## LOC100144393 (Lipocalin/cytosolic fatty-acid binding domain-containing protein) in Felis catus [M3VU75]

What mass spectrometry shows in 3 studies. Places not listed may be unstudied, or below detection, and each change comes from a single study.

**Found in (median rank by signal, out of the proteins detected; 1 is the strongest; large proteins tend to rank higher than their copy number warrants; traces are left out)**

blood serum | #29 of 1600 (1 study)
urine | #40 of 200 (1 study)
oocytes | #1600 of 3200 (1 study)